# CTIMC (Triosephosphate isomerase, cytosolic), Arabidopsis thaliana

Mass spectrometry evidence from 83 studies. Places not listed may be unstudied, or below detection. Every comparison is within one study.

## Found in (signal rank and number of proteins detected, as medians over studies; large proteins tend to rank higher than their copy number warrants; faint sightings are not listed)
- cell suspension culture	no. 8 of 4800 (1 study)
- cultured cells	no. 20 of 3500 (3 studies, 3 to 95)
- leaf epidermis	no. 41 of 3700 (1 study)
- root	no. 73 of 4800 (7 studies, 22 to 380)
- leaf epidermis (Arabidopsis thaliana with Fusarium graminearum)	no. 68 of 3600 (1 study)
- whole plant	no. 81 of 4600 (5 studies, 18 to 360)
- seedling	no. 76 of 3800 (20 studies, middle half 46 to 99)
- seed	no. 54 of 1400 (3 studies, 47 to 58)
- shoot	no. 94 of 4100 (6 studies, 29 to 330)
- leaf	no. 69 of 2100 (17 studies, middle half 46 to 93)
- seedling (Arabidopsis thaliana with Actinacidiphila bryophytorum)	no. 92 of 2400 (1 study)
- rosette	no. 99 of 2500 (5 studies, 41 to 120)
- seedling (Arabidopsis thaliana with Actinacidiphila cocklensis)	no. 100 of 2400 (1 study)
- dry seed	no. 130 of 2800 (1 study)
- embryo	no. 180 of 1900 (1 study)
- leaf trichomes	no. 170 of 940 (1 study)
- mature pollen	no. 350 of 3700 (1 study)

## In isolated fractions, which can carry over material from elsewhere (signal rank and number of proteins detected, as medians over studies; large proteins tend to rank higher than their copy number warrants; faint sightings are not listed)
- cell suspension culture, soluble fraction	no. 8 of 6000 (1 study)
- hypocotyl, cytosol	no. 13 of 2900 (1 study)
- leaf apoplast, apoplastic fluid (Arabidopsis thaliana with Albugo laibachii)	no. 47 of 2000 (1 study)
- leaf apoplast, apoplastic fluid (Arabidopsis thaliana with Albugo candida)	no. 79 of 2000 (1 study)
- leaf apoplast, apoplastic fluid	no. 84 of 1400 (2 studies, 41 to 130)
- leaf, apoplastic fluid	no. 86 of 1300 (1 study)
- seed, monosomes	no. 190 of 6300 (1 study)
- leaf, Golgi apparatus	no. 66 of 730 (1 study)
- rosette, apoplast	no. 80 of 820 (1 study)
- leaf, membranes	no. 130 of 2000 (2 studies, 110 to 150)
- seedling, heat-stable proteome	no. 85 of 650 (1 study)
- cotyledon, soluble fraction	no. 150 of 1800 (1 study)
- hypocotyl, membranes	no. 150 of 910 (1 study)
- cultured cells, clathrin-coated vesicles	no. 310 of 3400 (1 study)
- seed, polysomes	no. 410 of 5300 (1 study)
- pollen, mitochondria	no. 170 of 880 (1 study)
- leaf, ammonium sulfate fraction	no. 220 of 1300 (1 study)
- root, plasma membrane	no. 660 of 4800 (1 study)
- leaf nuclei, nuclear extract	no. 380 of 1600 (1 study)
- chloroplasts	no. 680 of 3700 (1 study)
- leaf, cell wall	no. 650 of 2300 (1 study)

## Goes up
- seeds of Arabidopsis thaliana accession Cvi-0 vs seeds of Arabidopsis thaliana accession Col-0 | Cvi-0 vs Col-0, imbibed seeds, monosomal fraction | 3.2-fold (n=3)
- seedlings of Arabidopsis thaliana Col-0 | 150 mM NaCl for 2 days vs untreated, in Col-0 | 1.6-fold (n=3)

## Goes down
- Arabidopsis thaliana suspension cell cultures | phosphate vs phosphate-starved | 1.7-fold (n=4)
- Arabidopsis thaliana suspension cell cultures | phosphite vs phosphate-starved | 1.7-fold (n=4)

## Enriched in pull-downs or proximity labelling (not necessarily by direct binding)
- streptavidin pull-downs from biotin-treated rhm1-1 mutant seedlings expressing TurboID-YFP-LTI6b vs streptavidin pull-downs from biotin-treated rhm1-1 mutant seedlings without TurboID construct | TurboID-YFP-LTI6b pull-down vs untagged rhm1-1 background | 4.1-fold (n=3)

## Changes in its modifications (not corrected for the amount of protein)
- K21 ubiquitination (K-ε-GG) (P48491): 10-day-old Arabidopsis thaliana seedlings | dexamethasone (10 µM, 6 h, VND7 induction) vs mock, in VND7-VP16-GR line | 2.4-fold lower (n=4)